**Homo sapiens TGIF2, Homeobox protein TGIF2**

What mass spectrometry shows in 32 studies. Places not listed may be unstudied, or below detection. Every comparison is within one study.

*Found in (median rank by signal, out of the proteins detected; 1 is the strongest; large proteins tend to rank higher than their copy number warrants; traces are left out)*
- SW1990 cells: no. 3600 of 7000 (1 study)
- U2OS cells: no. 4300 of 8700 (1 study)
- iPSC-derived cardiac cells: no. 3900 of 6800 (1 study)
- embryonic stem cells: no. 4500 of 7200 (1 study)
- HEK293T cells: no. 5100 of 8000 (2 studies, 5000 to 5100)
- trophectoderm-like cells: no. 5700 of 8600 (1 study)
- prostate cancer cells: no. 6600 of 9600 (1 study)
- iPSC-derived cardiomyocytes: no. 7300 of 11000 (1 study)

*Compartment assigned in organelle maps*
- nucleus: NCI-H1975 cells, HEK293 cells
- nucleosol: HCC827 cells, MCF7 cells

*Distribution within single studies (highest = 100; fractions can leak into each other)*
- MOLT-14 cells 100, RPMI-8402 cells 87, P12-ICHIKAWA cells 72, BE-13 cells 62, down to TALL-104 cells 26
- fractions of neural stem cells: nucleus 100, whole 19, cytosol 7

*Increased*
- embryoid body differentiation vs undifferentiated stem cells, in embryoid bodies differentiated from human HS980 embryonic stem cells vs human HS980 embryonic stem cells: 1.4-fold (n=3)
- invasive carcinoma vs FOXJ1-negative epithelium, in laser-microdissected epithelial cells from human fallopian tube lesions and high-grade serous carcinoma: 1.9-fold (n=6)
- MLN4924 vs DMSO in complete medium, in human HEK293T cells: 1.8-fold (n=4)
- MG132 vs DMSO in cysteine-free medium, in human HEK293T cells: 2.5-fold (n=4)
- MLN4924 vs DMSO in cysteine-free medium, in human HEK293T cells: 2.2-fold (n=4)
- Torin2 (24 h) vs DMSO, in human HMC3 microglial cells: 1.9-fold (n=3)
- day 1 vs day 0 of neuronal differentiation, in H9 human embryonic stem cells differentiating into induced neurons by NGN2 induction: 2.4-fold (n=2)
- day 2 vs day 0 of neuronal differentiation, in H9 human embryonic stem cells differentiating into induced neurons by NGN2 induction: 1.6-fold (n=2)
- day 4 vs day 0 of neuronal differentiation, in H9 human embryonic stem cells differentiating into induced neurons by NGN2 induction: 1.4-fold (n=2)
- day 6 vs day 0 of neuronal differentiation, in H9 human embryonic stem cells differentiating into induced neurons by NGN2 induction: 1.8-fold (n=2)
- iPSC 201B7 vs parental dermal fibroblasts, in human induced pluripotent stem cells 201B7 vs human dermal fibroblasts HDF1388 in culture: quantified only in iPSC (n=3)
- tRNALeu(TAA) transfection vs no tRNA, both with 100 nM camptothecin, in human TOV-112D ovarian cancer cells treated with transfection reagent: 1.7-fold (n=3)

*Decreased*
- chronic heat stress 39 °C for 4 days vs 37 °C, Hsp90α knockout, in human HEK293T cells: 2.2-fold (n=3)
- miR-34a vs negative control siRNA, in human HEK293T cells: 1.6-fold (n=5)
- abasic-modified miR-34a vs negative control siRNA, in human HEK293T cells: 1.6-fold (n=5)
- Ngn2-induced neurons (18 days) vs hiPSCs, in human hiPSC-derived Ngn2-induced neurons vs human hiPSCs: 3-fold (n=2)
- day 8 vs day 0 of neuronal differentiation, in H9 human embryonic stem cells differentiating into induced neurons by NGN2 induction: 1.9-fold (n=2)
- day 10 vs day 0 of neuronal differentiation, in H9 human embryonic stem cells differentiating into induced neurons by NGN2 induction: 3.6-fold (n=2)
- CTCF degradation by IAA (48 h) vs untreated, in human SEM B-cell acute lymphoblastic leukemia cells carrying an auxin-inducible degron on CTCF: 1.5-fold (n=3)
- differentiated vs undifferentiated, wild type, in human SH-SY5Y neuroblastoma cells: quantified only in Undiff WT (n=3)

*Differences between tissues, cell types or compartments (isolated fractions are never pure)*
- nucleus vs whole cell input, in human neural stem cells: 4-fold higher (n=4)
- nucleus vs cytosol, in human neural stem cells: 10-fold higher (n=4)

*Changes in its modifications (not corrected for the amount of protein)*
- S153 phosphorylation (Q9GZN2): 10% serum (10 min) vs untreated, in human BT-474 cells: 2-fold higher (n=4)
- S153 phosphorylation (Q9GZN2): 10% serum (10 min) vs untreated, in human cardiac myocytes (HCM) in culture: 7-fold higher (n=4)
- S153 phosphorylation (Q9GZN2): 10% serum (10 min) vs untreated, in human HaCaT cells: 2.2-fold higher (n=4)
- S153 phosphorylation (Q9GZN2): FGF4 (1 h) vs untreated, in human MCF-7 breast cancer cells: 2.6-fold higher (n=3)
- S153 phosphorylation (Q9GZN2): 10% serum (10 min) vs untreated, in human ML-1 cells: 2.6-fold higher (n=4)
- S153 phosphorylation (Q9GZN2): 8 days vs 0 min of differentiation, in human pluripotent stem cells differentiating into cerebral organoids: 1.7-fold lower (n=4)
- S2 and/or S4 phosphorylation (Q9GZN2): CT45 siRNA vs control siRNA, untreated, in human 59M ovarian cancer cells: 1.8-fold lower (n=4)
- S2 and/or S4 phosphorylation (Q9GZN2): activation for 6 h vs unstimulated, in human Jurkat T cells: 3-fold higher (n=3)
- T182 and/or T186 phosphorylation (Q9GZN2): 30 min anti-IgM stimulation vs unstimulated, both with DMSO solvent, in human BL-2 Burkitt lymphoma cells: 1.5-fold lower (n=2)